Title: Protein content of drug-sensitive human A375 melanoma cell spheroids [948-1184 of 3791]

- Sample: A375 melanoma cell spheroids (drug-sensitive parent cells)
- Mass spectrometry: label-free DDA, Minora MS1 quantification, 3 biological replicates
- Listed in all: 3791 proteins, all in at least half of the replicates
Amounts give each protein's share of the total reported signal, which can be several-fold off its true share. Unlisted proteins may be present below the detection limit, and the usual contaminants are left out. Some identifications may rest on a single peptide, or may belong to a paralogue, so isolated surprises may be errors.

- EIF4B, Eukaryotic translation initiation factor 4B [0.013%]
- PRPF6, Pre-mRNA-processing factor 6 [0.013%]
- SNRPF, Small nuclear ribonucleoprotein F [0.013%]
- HEBP1, Heme-binding protein 1 [0.013%]
- GIGYF2, GRB10-interacting GYF protein 2 [0.013%]
- HEXB, Beta-hexosaminidase subunit beta [0.013%]
- RAB2A, Ras-related protein Rab-2A [0.013%]
- A0A3B3ITX4, Uncharacterized protein [0.013%]
- TAF15, TATA-binding protein-associated factor 2N [0.013%]
- ACSL4, Long-chain-fatty-acid--CoA ligase 4 [0.013%]
- NUP93, Nuclear pore complex protein Nup93 [0.013%]
- UMPS, Uridine 5'-monophosphate synthase [0.013%]
- COMT, Catechol O-methyltransferase [0.013%]
- PNP, Purine nucleoside phosphorylase [0.013%]
- BOLA2, BolA-like protein 2 [0.013%]
- DHX30, ATP-dependent RNA helicase DHX30 [0.013%]
- SART3, Spliceosome associated factor 3, U4/U6 recycling protein [0.013%]
- MAPRE1, Microtubule-associated protein RP/EB family member 1 [0.013%]
- RPA1, Replication protein A 70 kDa DNA-binding subunit [0.012%]
- PSME2, Proteasome activator complex subunit 2 [0.012%]
- PPIAL4A, Peptidyl-prolyl cis-trans isomerase A-like 4A [0.012%]
- SLC25A11, Mitochondrial 2-oxoglutarate/malate carrier protein [0.012%]
- USO1, General vesicular transport factor p115 [0.012%]
- ITPR3, Inositol 1,4,5-trisphosphate-gated calcium channel ITPR3 [0.012%]
- SEPTIN11, Septin-11 [0.012%]
- CNTNAP1, Contactin-associated protein 1 [0.012%]
- EIF2B1, Translation initiation factor eIF2B subunit alpha [0.012%]
- MAP2K1, Dual specificity mitogen-activated protein kinase kinase 1 [0.012%]
- NIPSNAP2, Protein NipSnap homolog 2 [0.012%]
- TOMM34, Mitochondrial import receptor subunit TOM34 [0.012%]
- PSMB2, Proteasome subunit beta type-2 [0.012%]
- ABHD10, Palmitoyl-protein thioesterase ABHD10, mitochondrial [0.012%]
- CDC42, Cell division control protein 42 homolog [0.012%]
- GSDME, Gasdermin-E [0.012%]
- CRYZ, Quinone oxidoreductase [0.012%]
- GGCT, Gamma-glutamylcyclotransferase [0.012%]
- ACP1, Low molecular weight phosphotyrosine protein phosphatase [0.012%]
- GNE, Bifunctional UDP-N-acetylglucosamine 2-epimerase/N-acetylmannosamine kinase [0.012%]
- C10orf67, Uncharacterized protein C10orf67, mitochondrial [0.012%]
- TLR3, Toll-like receptor 3 [0.012%]
- OVCA2, Esterase OVCA2 [0.012%]
- EMC4, ER membrane protein complex subunit 4 [0.012%]
- PTCD3, Small ribosomal subunit protein mS39 [0.012%]
- PML, Protein PML [0.012%]
- CD55, Complement decay-accelerating factor [0.012%]
- VPS13C, Intermembrane lipid transfer protein VPS13C [0.012%]
- NAA15, N-alpha-acetyltransferase 15, NatA auxiliary subunit [0.012%]
- TFAM, Transcription factor A, mitochondrial [0.012%]
- BCLAF1, Bcl-2-associated transcription factor 1 [0.012%]
- MAP4, Microtubule-associated protein [0.012%]
- MRPL4, Large ribosomal subunit protein uL4m [0.012%]
- H6PD, GDH/6PGL endoplasmic bifunctional protein [0.012%]
- NHP2, Ribonucloprotein [0.012%]
- RAB1B, Ras-related protein Rab-1B [0.012%]
- BTF3L4, Transcription factor BTF3 homolog 4 [0.012%]
- XRN2, 5'-3' exoribonuclease 2 [0.012%]
- EBNA1BP2, Probable rRNA-processing protein EBP2 [0.012%]
- HADH, Hydroxyacyl-coenzyme A dehydrogenase, mitochondrial [0.012%]
- P3H1, Prolyl 3-hydroxylase 1 [0.012%]
- HTRA1, Serine protease HTRA1 [0.012%]
- CHCHD3, MICOS complex subunit [0.012%]
- SSR1, Translocon-associated protein subunit alpha [0.012%]
- CD59, CD59 glycoprotein [0.012%]
- SUMO2, Small ubiquitin-related modifier 2 [0.012%]
- SEC24C, Protein transport protein Sec24C [0.012%]
- UAP1, UDP-N-acetylhexosamine pyrophosphorylase [0.012%]
- ARPC4, Actin-related protein 2/3 complex subunit 4 [0.012%]
- NASP, Nuclear autoantigenic sperm protein [0.012%]
- PIR, Pirin [0.012%]
- TMEM106B, Transmembrane protein 106B [0.012%]
- NACA2, Nascent polypeptide-associated complex subunit alpha-2 [0.012%]
- NCLN, BOS complex subunit NCLN [0.012%]
- EIF3H, Eukaryotic translation initiation factor 3 subunit H [0.012%]
- NSF, Vesicle-fusing ATPase [0.011%]
- SACM1L, Phosphatidylinositol-3-phosphatase SAC1 [0.011%]
- MYG1, MYG1 exonuclease [0.011%]
- MYDGF, Myeloid-derived growth factor [0.011%]
- CTSC, Dipeptidyl peptidase 1 [0.011%]
- PREP, Prolyl endopeptidase [0.011%]
- SRP68, Signal recognition particle subunit SRP68 [0.011%]
- IGF2BP2, Insulin-like growth factor 2 mRNA-binding protein 2 [0.011%]
- ASNA1 [0.011%]
- TMX3, Protein disulfide-isomerase TMX3 [0.011%]
- AGPS, Alkyldihydroxyacetonephosphate synthase, peroxisomal [0.011%]
- SEC13, Protein SEC13 homolog [0.011%]
- NPC2, NPC intracellular cholesterol transporter 2 [0.011%]
- GATD3B, Glutamine amidotransferase-like class 1 domain-containing protein 3B, mitochondrial [0.011%]
- ACO1, Cytoplasmic aconitate hydratase [0.011%]
- CHORDC1, Cysteine and histidine-rich domain-containing protein 1 [0.011%]
- CARS, Cysteine--tRNA ligase, cytoplasmic [0.011%]
- CPSF6, Cleavage and polyadenylation-specificity factor subunit 6 [0.011%]
- SDHB, Succinate dehydrogenase [ubiquinone] iron-sulfur subunit, mitochondrial [0.011%]
- ABCF1, ATP-binding cassette sub-family F member 1 [0.011%]
- ARHGEF2, Rho guanine nucleotide exchange factor 2 [0.011%]
- IGF2R, Cation-independent mannose-6-phosphate receptor [0.011%]
- BLVRA, Biliverdin reductase A [0.011%]
- NUDT5, ADP-sugar pyrophosphatase [0.011%]
- PITRM1, Presequence protease, mitochondrial [0.011%]
- MCTS1, Malignant T-cell-amplified sequence 1 [0.011%]
- EMC1, ER membrane protein complex subunit 1 [0.011%]
- NMT1, Glycylpeptide N-tetradecanoyltransferase 1 [0.011%]
- RANBP2, E3 SUMO-protein ligase RanBP2 [0.011%]
- TRA2B, Transformer-2 protein homolog beta [0.011%]
- SPCS1, Signal peptidase complex subunit 1 [0.011%]
- GGH, Gamma-glutamyl hydrolase [0.011%]
- TM9SF3, Transmembrane 9 superfamily member 3 [0.011%]
- ACAD10, Acyl-CoA dehydrogenase family member 10 [0.011%]
- TMED2, Transmembrane emp24 domain-containing protein 2 [0.011%]
- PSMD5, 26S proteasome non-ATPase regulatory subunit 5 [0.011%]
- LAMC1, Laminin subunit gamma-1 [0.011%]
- HNRNPH2, Heterogeneous nuclear ribonucleoprotein H2 [0.011%]
- MORF4L2, Mortality factor 4-like protein 2 [0.011%]
- KCNMA1, Calcium-activated potassium channel subunit alpha-1 [0.011%]
- SLK, STE20-like serine/threonine-protein kinase [0.011%]
- PTPA, Serine/threonine-protein phosphatase 2A activator [0.01%]
- STAT1, Signal transducer and activator of transcription 1-alpha/beta [0.01%]
- DYSF, Dysferlin [0.01%]
- LYAR, Cell growth-regulating nucleolar protein [0.01%]
- AP1G1, AP-1 complex subunit gamma-1 [0.01%]
- AP3D1, AP-3 complex subunit delta-1 [0.01%]
- CSRP1, Cysteine and glycine-rich protein 1 [0.01%]
- DLAT, Dihydrolipoyllysine-residue acetyltransferase component of pyruvate dehydrogenase complex, mitochondrial [0.01%]
- FAM120A, Constitutive coactivator of PPAR-gamma-like protein 1 [0.01%]
- EFHD2, EF-hand domain-containing protein D2 [0.01%]
- P4HA2, Prolyl 4-hydroxylase subunit alpha-2 [0.01%]
- CBX5, Chromobox protein homolog 5 [0.01%]
- PDAP1, 28 kDa heat- and acid-stable phosphoprotein [0.01%]
- LRRC7, Leucine-rich repeat-containing protein 7 [0.01%]
- FAM3C, Protein FAM3C [0.01%]
- PRKAR2A, cAMP-dependent protein kinase type II-alpha regulatory subunit [0.01%]
- RCN1, Reticulocalbin-1 [0.01%]
- FLII, Protein flightless-1 homolog [0.01%]
- CYFIP1, Cytoplasmic FMR1-interacting protein 1 [0.01%]
- SMC3, Structural maintenance of chromosomes protein 3 [0.01%]
- ABHD14B, Protein ABHD14B [0.01%]
- SH3PXD2B, SH3 and PX domain-containing protein 2B [0.01%]
- AP1M1, AP-1 complex subunit mu-1 [0.01%]
- GYS1, Glycogen [starch] synthase, muscle [0.01%]
- IDH3G, Isocitrate dehydrogenase [NAD] subunit gamma, mitochondrial [0.01%]
- STK24, Serine/threonine-protein kinase 24 [0.01%]
- CUL3, Cullin-3 [0.01%]
- SNRPA1, U2 small nuclear ribonucleoprotein A' [0.01%]
- CAPZA2, F-actin-capping protein subunit alpha-2 [0.0099%]
- ITGB3, Integrin beta-3 [0.0099%]
- CSTB, Cystatin-B [0.0099%]
- LAMP2, Lysosome-associated membrane glycoprotein 2 [0.0099%]
- MMP14, Matrix metalloproteinase-14 [0.0099%]
- UBR4, E3 ubiquitin-protein ligase UBR4 [0.0099%]
- CORO1C, Coronin-1C [0.0098%]
- SRPRB, Signal recognition particle receptor subunit beta [0.0098%]
- DAZAP1, DAZ-associated protein 1 [0.0097%]
- TPD52L2, Tumor protein D54 [0.0096%]
- SPATS2L, SPATS2-like protein [0.0096%]
- PURA, Transcriptional activator protein Pur-alpha [0.0096%]
- DEK, Protein DEK [0.0096%]
- MRTO4, mRNA turnover protein 4 homolog [0.0096%]
- VPS29, Vacuolar protein sorting-associated protein 29 [0.0096%]
- RAB6A, Ras-related protein Rab-6A [0.0095%]
- RAB10, Ras-related protein Rab-10 [0.0095%]
- EMD, Emerin [0.0094%]
- PPIF, Peptidyl-prolyl cis-trans isomerase F, mitochondrial [0.0094%]
- IPO4, Importin-4 [0.0094%]
- PREB, Prolactin regulatory element-binding protein [0.0093%]
- UGP2, UTP--glucose-1-phosphate uridylyltransferase [0.0093%]
- RAD50, DNA repair protein RAD50 [0.0092%]
- NPM3, Nucleoplasmin-3 [0.0092%]
- SUCLG1, Succinate--CoA ligase [ADP/GDP-forming] subunit alpha, mitochondrial [0.0092%]
- LUC7L3, Luc7-like protein 3 [0.0091%]
- TBCB, Tubulin-folding cofactor B [0.0091%]
- M6PR, Cation-dependent mannose-6-phosphate receptor [0.0091%]
- CFAP44, Cilia- and flagella-associated protein 44 [0.0091%]
- IPO9, Importin-9 [0.009%]
- KPNA2, Importin subunit alpha-1 [0.009%]
- SEC23IP, SEC23-interacting protein [0.009%]
- ACBD3, Golgi resident protein GCP60 [0.009%]
- CT45A3, Cancer/testis antigen family 45 member A3 [0.009%]
- ARL6IP5, PRA1 family protein 3 [0.009%]
- PAK2, Serine/threonine-protein kinase PAK 2 [0.009%]
- TSR1, Pre-rRNA-processing protein TSR1 homolog [0.009%]
- SLC30A7, Zinc transporter 7 [0.0089%]
- MCAM, Cell surface glycoprotein MUC18 [0.0089%]
- TRMT10C, tRNA methyltransferase 10 homolog C [0.0089%]
- MGST3, Glutathione S-transferase 3, mitochondrial [0.0089%]
- YTHDF3, YTH domain-containing family protein 3 [0.0089%]
- TBL2, Transducin beta-like protein 2 [0.0088%]
- CCDC47, PAT complex subunit CCDC47 [0.0088%]
- EHD4, EH domain-containing protein 4 [0.0088%]
- RHOG, Rho-related GTP-binding protein RhoG [0.0088%]
- RPL35A, 60S ribosomal protein L35a [0.0088%]
- BOP1, Ribosome biogenesis protein BOP1 [0.0088%]
- ATP6V1D, V-type proton ATPase subunit D [0.0088%]
- U2SURP, U2 snRNP-associated SURP motif-containing protein [0.0087%]
- PLRG1, Pleiotropic regulator 1 [0.0087%]
- SOD2, Superoxide dismutase [Mn], mitochondrial [0.0087%]
- SLC25A1, Tricarboxylate transport protein, mitochondrial [0.0087%]
- CSDE1, Cold shock domain-containing protein E1 [0.0086%]
- TPP2, Tripeptidyl-peptidase 2 [0.0086%]
- CHMP5, Charged multivesicular body protein 5 [0.0086%]
- CRIP2, Cysteine-rich protein 2 [0.0086%]
- GGPS1, Geranylgeranyl pyrophosphate synthase [0.0086%]
- SLC2A1, Solute carrier family 2, facilitated glucose transporter member 1 [0.0086%]
- MRC1, Macrophage mannose receptor 1 [0.0085%]
- VAPA, Vesicle-associated membrane protein-associated protein A [0.0084%]
- DPYSL3, Dihydropyrimidinase-related protein 3 [0.0084%]
- CAPS, Calcyphosin [0.0084%]
- PWP2, Periodic tryptophan protein 2 homolog [0.0083%]
- SLC5A3, Sodium/myo-inositol cotransporter [0.0083%]
- CBR3, Carbonyl reductase [NADPH] 3 [0.0083%]
- IDH3B, Isocitrate dehydrogenase [NAD] subunit beta, mitochondrial [0.0083%]
- ITPA, Inosine triphosphate pyrophosphatase [0.0083%]
- SMS, Spermine synthase [0.0083%]
- NUP98, Nuclear pore complex protein Nup98-Nup96 [0.0083%]
- CPT2, Carnitine O-palmitoyltransferase 2, mitochondrial [0.0082%]
- CIRBP, Cold-inducible RNA-binding protein [0.0082%]
- CPT1A, Carnitine O-palmitoyltransferase 1, liver isoform [0.0082%]
- CUL4B, Cullin-4B [0.0082%]
- PGM2, Phosphopentomutase [0.0081%]
- CARM1, Histone-arginine methyltransferase CARM1 [0.0081%]
- VPS26A, Vacuolar protein sorting-associated protein 26A [0.0081%]
- SH3GL1, Endophilin-A2 [0.0081%]
- CDC5L, Cell division cycle 5-like protein [0.0081%]
- FAM98B, Protein FAM98B [0.0081%]
- ACOT9, Acyl-coenzyme A thioesterase 9, mitochondrial [0.0081%]
- COL4A2, Collagen alpha-2(IV) chain [0.0081%]
- DDX27, Probable ATP-dependent RNA helicase DDX27 [0.0081%]
- C2orf80, Uncharacterized protein C2orf80 [0.008%]
- SOX10, Transcription factor SOX-10 [0.008%]
- CMAS, N-acylneuraminate cytidylyltransferase [0.008%]
- NOC3L, Nucleolar complex protein 3 homolog [0.0079%]
- NPC1, NPC intracellular cholesterol transporter 1 [0.0079%]
- LAS1L, Ribosomal biogenesis protein LAS1L [0.0079%]
- GSR, Glutathione reductase, mitochondrial [0.0079%]
- SF3A3, Splicing factor 3A subunit 3 [0.0079%]
- TECR, Very-long-chain enoyl-CoA reductase [0.0079%]
- XPNPEP1, Xaa-Pro aminopeptidase 1 [0.0079%]
- HACD3, Very-long-chain (3R)-3-hydroxyacyl-CoA dehydratase 3 [0.0079%]
- SLC25A24, Mitochondrial adenyl nucleotide antiporter SLC25A24 [0.0079%]